# STXBP5L, Syntaxin-binding protein 5-like, Homo sapiens [Q9Y2K9]

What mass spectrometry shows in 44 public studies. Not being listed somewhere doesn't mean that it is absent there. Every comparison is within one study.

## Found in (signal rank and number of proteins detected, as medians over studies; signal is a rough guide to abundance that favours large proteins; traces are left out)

- CA1 region of hippocampus — rank 720 of 5300 (1 study)
- prefrontal cortex — rank 1000 of 8500 (1 study)
- white matter — rank 1700 of 6900 (1 study)
- parietal cortex — rank 1300 of 3700 (1 study)
- cerebral cortex — rank 1900 of 5500 (5 studies, 990 to 2000)
- entorhinal cortex — rank 1800 of 4800 (1 study)
- cerebellum — rank 1700 of 3700 (4 studies, 950 to 2100)
- premotor cortex — rank 1700 of 3700 (1 study)
- perirhinal cortex — rank 2000 of 4900 (1 study)
- hippocampus — rank 1900 of 4200 (3 studies, 1000 to 2600)
- temporal cortex — rank 2100 of 4800 (2 studies, 1600 to 2600)
- frontal cortex — rank 2200 of 3900 (4 studies, 1700 to 2600)
- brain — rank 2700 of 4700 (3 studies, 2300 to 2900)
- Merkel cell carcinoma xenograft tumor (Homo sapiens with Mus musculus) — rank 4100 of 11000 (1 study)
- substantia nigra — rank 3000 of 5000 (2 studies)
- dentate gyrus — rank 3100 of 4900 (1 study)
- LNCaP cells — rank 4100 of 7800 (2 studies, 3500 to 4800)
- pancreatic islets — rank 4100 of 6900 (1 study)
- COR-L24 cells — rank 4600 of 8500 (1 study)
- D283 Med cells — rank 5400 of 9600 (1 study)
- iPSC-derived neurons — rank 5000 of 8200 (2 studies, 4600 to 5500)
- LNCaP AI cells — rank 4600 of 6700 (1 study)
- hippocampal graft (Homo sapiens with Mus musculus) — rank 4900 of 7600 (1 study)
- iPSC-derived dopaminergic neurons — rank 5700 of 8800 (1 study)
- induced neurons — rank 5900 of 8700 (2 studies, 5000 to 6900)

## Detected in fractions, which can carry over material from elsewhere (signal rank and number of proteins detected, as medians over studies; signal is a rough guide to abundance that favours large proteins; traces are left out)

- MCF-12F cells, mitochondria — rank 270 of 2100 (1 study)
- T47D cells, mitochondria — rank 270 of 2100 (1 study)
- angular gyrus, sarkosyl-insoluble fraction — rank 520 of 7500 (1 study)
- MDA-MB-231 cells, mitochondria — rank 410 of 2100 (1 study)
- cerebral cortex, synaptoneurosomes — rank 660 of 5400 (1 study)

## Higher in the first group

- H9 human embryonic stem cells differentiating into induced neurons by NGN2 induction; day 2 vs day 0 of neuronal differentiation: 2-fold (n=2)
- H9 human embryonic stem cells differentiating into induced neurons by NGN2 induction; day 4 vs day 0 of neuronal differentiation: 2.5-fold (n=2)
- H9 human embryonic stem cells differentiating into induced neurons by NGN2 induction; day 6 vs day 0 of neuronal differentiation: 4-fold (n=2)
- H9 human embryonic stem cells differentiating into induced neurons by NGN2 induction; day 8 vs day 0 of neuronal differentiation: 5.4-fold (n=2); this study has 2 more such comparisons
- human iPSC-derived cells carrying doxycycline-inducible NGN2, cultured feeder-free; day 7 of neuronal induction vs undifferentiated iPSCs: quantified only in Day 7 neurons (n=3)
- human iPSC-derived cells carrying doxycycline-inducible NGN2, cultured feeder-free; day 14 of neuronal induction vs undifferentiated iPSCs: quantified only in Day 14 neurons (n=3)
- human KOLF2.1J iPSCs differentiated into neurons in culture; day 21 of neuronal differentiation vs undifferentiated iPSCs: 4-fold (n=5)
- human NGN3-inducible iPSC-derived neurons (NGN3m line) differentiated in culture; day 5 vs day 3 of doxycycline-induced NGN3 differentiation: 2-fold (n=3)

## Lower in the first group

- human Calu-3 lung adenocarcinoma cells; alpha variant SARS-CoV-2 (7 days) vs not infected: 1.3-fold (n=3)
- human LNCaP cells grown in charcoal-stripped serum medium; 10 nM R1881 vs ethanol vehicle: 2-fold (n=3)
- human U1 promonocytic cells latently infected with HIV-1; prostratin vs untreated: 1.4-fold (n=3)
- human U937 promonocytic cells; prostratin vs untreated: 1.7-fold (n=3)

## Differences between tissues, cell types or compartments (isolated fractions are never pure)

- extracellular vesicles isolated by density gradient from postmortem brain tissue of individuals with Alzheimer's disease; density fraction 4 (endo-lysosomal-enriched EVs) vs fraction 1 (plasma membrane-enriched EVs): 1.7-fold higher (n=8)
- extracellular vesicles isolated by density gradient from postmortem brain tissue of individuals with Alzheimer's disease; density fraction 7 (mitochondria-enriched EVs) vs fraction 4 (endo-lysosomal-enriched EVs): 1.8-fold lower (n=8)
- cortical brain tissue of healthy adult humans; isolated cerebral vessels vs bulk cortical tissue: 4.7-fold lower (n=4)

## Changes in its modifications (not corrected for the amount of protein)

- S772 phosphorylation (Q9Y2K9): human SW837 colorectal cancer cells; MRTX1257 (72 h) vs DMSO: 2.9-fold higher (n=4)